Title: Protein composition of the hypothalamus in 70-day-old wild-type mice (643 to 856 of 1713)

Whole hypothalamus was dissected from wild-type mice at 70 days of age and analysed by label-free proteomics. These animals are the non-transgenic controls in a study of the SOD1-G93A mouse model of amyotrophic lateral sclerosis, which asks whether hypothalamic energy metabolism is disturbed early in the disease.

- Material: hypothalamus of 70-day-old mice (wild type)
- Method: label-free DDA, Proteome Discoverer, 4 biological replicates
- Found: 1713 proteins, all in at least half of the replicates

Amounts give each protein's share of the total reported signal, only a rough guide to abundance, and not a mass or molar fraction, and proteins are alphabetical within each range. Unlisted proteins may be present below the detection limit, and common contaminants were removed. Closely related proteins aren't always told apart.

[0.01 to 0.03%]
- Aak1 AP2-associated protein kinase 1
- Aars1 Alanine--tRNA ligase, cytoplasmic
- Acaa2 3-ketoacyl-CoA thiolase, mitochondrial
- Acadl Long-chain specific acyl-CoA dehydrogenase, mitochondrial
- Acat2 Acetyl-CoA acetyltransferase, cytosolic
- Acsbg1 Long-chain-fatty-acid--CoA ligase ACSBG1
- Acsl6 Long-chain-fatty-acid--CoA ligase 6
- Actn1 Alpha-actinin-1
- Adh5 Alcohol dehydrogenase class-3
- Adk Adenosine kinase
- Ak3 GTP:AMP phosphotransferase AK3, mitochondrial
- Aldh1a1 Aldehyde dehydrogenase 1A1
- Aldh7a1 Alpha-aminoadipic semialdehyde dehydrogenase
- Ank1 Ankyrin-1
- Araf Serine/threonine-protein kinase A-Raf
- Arf4 ADP-ribosylation factor 4
- Arf5 ADP-ribosylation factor 5
- Arfgap1 ADP-ribosylation factor GTPase-activating protein 1
- Arhgap1 Rho GTPase-activating protein 1
- Arl8a ADP-ribosylation factor-like protein 8A
- Arpc3 Actin-related protein 2/3 complex subunit 3
- Atad3a ATPase family AAA domain-containing protein 3A
- Atic Bifunctional purine biosynthesis protein ATIC
- Atl1 Atlastin-1
- Atp2b4 Plasma membrane calcium-transporting ATPase 4
- Atp6v1g1 V-type proton ATPase subunit G 1
- Avp Vasopressin-neurophysin 2-copeptin
- Bcat1 Branched-chain-amino-acid aminotransferase, cytosolic
- Bpnt1 3'(2'),5'-bisphosphate nucleotidase 1
- Bsg Basigin
- Cacna2d2 Voltage-dependent calcium channel subunit alpha-2/delta-2
- Cap2 Adenylyl cyclase-associated protein 2
- Cars1 Cysteine--tRNA ligase, cytoplasmic
- Cd47 Leukocyte surface antigen CD47
- Chchd3 MICOS complex subunit Mic19
- Chchd6 MICOS complex subunit Mic25
- Chmp4b Charged multivesicular body protein 4b
- Cops4 COP9 signalosome complex subunit 4
- Cops8 COP9 signalosome complex subunit 8
- Cpe Carboxypeptidase E
- Cpne6 Copine-6
- Cryab Alpha-crystallin B chain
- Ctnnb1 Catenin beta-1
- Cyb5b Cytochrome b5 type B
- Cyb5r3 NADH-cytochrome b5 reductase 3
- Cyfip2 Cytoplasmic FMR1-interacting protein 2
- Dbn1 Drebrin
- Dctn1 Dynactin subunit 1
- Ddx17 Probable ATP-dependent RNA helicase DDX17
- Ddx5 Probable ATP-dependent RNA helicase DDX5
- Dtd1 D-aminoacyl-tRNA deacylase 1
- Dync1li1 Cytoplasmic dynein 1 light intermediate chain 1
- Ehd3 EH domain-containing protein 3
- Ensa Alpha-endosulfine
- Epb41l1 Band 4.1-like protein 1
- Erp29 Endoplasmic reticulum resident protein 29
- Esd S-formylglutathione hydrolase
- Fgf1 Fibroblast growth factor 1
- Fhl1 Four and a half LIM domains protein 1
- Fis1 Mitochondrial fission 1 protein
- Flot1 Flotillin-1
- Gars1 Glycine--tRNA ligase
- Gja1 Gap junction alpha-1 protein
- Glod4 Glyoxalase domain-containing protein 4
- Glrx Glutaredoxin-1
- Gltp Glycolipid transfer protein
- Gnas Guanine nucleotide-binding protein G(s) subunit alpha isoforms short
- Gng12 Guanine nucleotide-binding protein G(I)/G(S)/G(O) subunit gamma-12
- Gpd1l Glycerol-3-phosphate dehydrogenase 1-like protein
- Gphn Gephyrin
- Grhpr Glyoxylate reductase/hydroxypyruvate reductase
- Hacd3 Very-long-chain (3R)-3-hydroxyacyl-CoA dehydratase 3
- Hagh Hydroxyacylglutathione hydrolase, mitochondrial
- Hap1 Huntingtin-associated protein 1
- Hars1 Histidine--tRNA ligase, cytoplasmic
- Hdgfl3 Hepatoma-derived growth factor-related protein 3
- Hdhd2 Haloacid dehalogenase-like hydrolase domain-containing protein 2
- Hmga1 High mobility group protein HMG-I/HMG-Y
- Hnrnpa1 Heterogeneous nuclear ribonucleoprotein A1
- Hnrnpab Heterogeneous nuclear ribonucleoprotein A/B
- Hnrnph1 Heterogeneous nuclear ribonucleoprotein H
- Hnrnpl Heterogeneous nuclear ribonucleoprotein L
- Hpcal4 Hippocalcin-like protein 4
- Hyou1 Hypoxia up-regulated protein 1
- Iars2 Isoleucine--tRNA ligase, mitochondrial
- Ivd Isovaleryl-CoA dehydrogenase, mitochondrial
- Kif1a Kinesin-like protein KIF1A
- Kpnb1 Importin subunit beta-1
- L1cam Neural cell adhesion molecule L1
- Lap3 Cytosol aminopeptidase
- Letm1 Mitochondrial proton/calcium exchanger protein
- Lta4h Leukotriene A-4 hydrolase
- Lxn Latexin
- Lypla2 Acyl-protein thioesterase 2
- Maob Amine oxidase [flavin-containing] B
- Map1lc3a Microtubule-associated protein 1 light chain 3 alpha
- Map4 Microtubule-associated protein 4
- Mapk3 Mitogen-activated protein kinase 3
- Matr3 Matrin-3
- Me1 NADP-dependent malic enzyme
- Mpc2 Mitochondrial pyruvate carrier 2
- Myl12b Myosin regulatory light chain 12B
- Myo5a Unconventional myosin-Va
- Nap1l4 Nucleosome assembly protein 1-like 4
- Napa Alpha-soluble NSF attachment protein
- Ncam2 Neural cell adhesion molecule 2
- Nckap1 Nck-associated protein 1
- Ndrg1 Protein NDRG1
- Ndrg3 Protein NDRG3
- Ndrg4 Protein NDRG4
- Ndufb9 NADH dehydrogenase [ubiquinone] 1 beta subcomplex subunit 9
- Ndufs7 NADH dehydrogenase [ubiquinone] iron-sulfur protein 7, mitochondrial
- Ndufs8 NADH dehydrogenase [ubiquinone] iron-sulfur protein 8, mitochondrial
- Negr1 Neuronal growth regulator 1
- Nherf1 Na(+)/H(+) exchange regulatory cofactor NHE-RF1
- Nipsnap2 Protein NipSnap homolog 2
- Nipsnap3b Protein NipSnap homolog 3B
- Nlgn2 Neuroligin-2
- Nrgn Neurogranin
- Nsfl1c NSFL1 cofactor p47
- Ntm Neurotrimin
- Nudc Nuclear migration protein nudC
- Nudt3 Diphosphoinositol polyphosphate phosphohydrolase 1
- Oat Ornithine aminotransferase, mitochondrial
- Ola1 Obg-like ATPase 1
- Omg Oligodendrocyte-myelin glycoprotein
- P4hb Protein disulfide-isomerase
- Pabpc1 Polyadenylate-binding protein 1
- Pals2 Protein PALS2
- Pcbd1 Pterin-4-alpha-carbinolamine dehydratase
- Pde1b Dual specificity calcium/calmodulin-dependent 3',5'-cyclic nucleotide phosphodiesterase 1B
- Pgd 6-phosphogluconate dehydrogenase, decarboxylating
- Pgm2l1 Glucose 1,6-bisphosphate synthase
- Pgp Glycerol-3-phosphate phosphatase
- Phpt1 14 kDa phosphohistidine phosphatase
- Pip4k2b Phosphatidylinositol 5-phosphate 4-kinase type-2 beta
- Pitpna Phosphatidylinositol transfer protein alpha isoform
- Plpbp Pyridoxal phosphate homeostasis protein
- Plpp3 Phospholipid phosphatase 3
- Ppp1r7 Protein phosphatase 1 regulatory subunit 7
- Ppp3cb Serine/threonine-protein phosphatase 2B catalytic subunit beta isoform
- Prepl Prolyl endopeptidase-like
- Prkar1a cAMP-dependent protein kinase type I-alpha regulatory subunit
- Prkar2a cAMP-dependent protein kinase type II-alpha regulatory subunit
- Prkcb Protein kinase C beta type
- Prkcg Protein kinase C gamma type
- Prnp Major prion protein
- Psma1 Proteasome subunit alpha type-1
- Psma3 Proteasome subunit alpha type-3
- Psma5 Proteasome subunit alpha type-5
- Psma7 Proteasome subunit alpha type-7
- Psmb4 Proteasome subunit beta type-4
- Psmb5 Proteasome subunit beta type-5
- Psmc1 26S proteasome regulatory subunit 4
- Psmd5 26S proteasome non-ATPase regulatory subunit 5
- Ptma Prothymosin alpha
- Pygm Glycogen phosphorylase, muscle form
- Rab1b Ras-related protein Rab-1B
- Rab3b Ras-related protein Rab-3B
- Rab5b Ras-related protein Rab-5B
- Rab5c Ras-related protein Rab-5C
- Rala Ras-related protein Ral-A
- Rap2b Ras-related protein Rap-2b
- Rars1 Arginine--tRNA ligase, cytoplasmic
- Rhog Rho-related GTP-binding protein RhoG
- Rida 2-iminobutanoate/2-iminopropanoate deaminase
- Rpl11 Large ribosomal subunit protein uL5
- Rpl12 Large ribosomal subunit protein uL11
- Rpl13 Large ribosomal subunit protein eL13
- Rpl18 Large ribosomal subunit protein eL18
- Rpl31 Large ribosomal subunit protein eL31
- Rpl6 Large ribosomal subunit protein eL6
- Rpl7 Large ribosomal subunit protein uL30
- Rpl8 Large ribosomal subunit protein uL2
- Rps14 Small ribosomal subunit protein uS11
- Rps18 Small ribosomal subunit protein uS13
- Rps20 Small ribosomal subunit protein uS10
- Rps3a Small ribosomal subunit protein eS1
- Rps6 Small ribosomal subunit protein eS6
- Rufy3 Protein RUFY3
- Samm50 Sorting and assembly machinery component 50 homolog
- Sarnp SAP domain-containing ribonucleoprotein
- Sars1 Serine--tRNA ligase, cytoplasmic
- Sccpdh Saccharopine dehydrogenase-like oxidoreductase
- Scn2b Sodium channel regulatory subunit beta-2
- Septin8 Septin-8
- Serpina1d Alpha-1-antitrypsin 1-4
- Sgta Small glutamine-rich tetratricopeptide repeat-containing protein alpha
- Sh3bgrl3 SH3 domain-binding glutamic acid-rich-like protein 3
- Slc17a6 Vesicular glutamate transporter 2
- Slc25a1 Tricarboxylate transport protein, mitochondrial
- Slc2a1 Solute carrier family 2, facilitated glucose transporter member 1
- Slc6a17 Sodium-dependent neutral amino acid transporter SLC6A17
- Slc8a2 Sodium/calcium exchanger 2
- Snx27 Sorting nexin-27
- Spr Sepiapterin reductase
- Srcin1 SRC kinase signaling inhibitor 1
- Srsf1 Serine/arginine-rich splicing factor 1
- Stum Protein stum homolog
- Syt2 Synaptotagmin-2
- Tceal5 Transcription elongation factor A protein-like 5
- Tecr Very-long-chain enoyl-CoA reductase
- Timm13 Mitochondrial import inner membrane translocase subunit Tim13
- Timm50 Mitochondrial import inner membrane translocase subunit TIM50
- Tmem30a Cell cycle control protein 50A
- Tmem65 Transmembrane protein 65
- Tmod2 Tropomodulin-2
- Tom1l2 TOM1-like protein 2
- Tomm20 Mitochondrial import receptor subunit TOM20 homolog
- Tpt1 Translationally-controlled tumor protein
- Tst Thiosulfate sulfurtransferase
- Vapa Vesicle-associated membrane protein-associated protein A
- Vim Vimentin
- Ykt6 Synaptobrevin homolog YKT6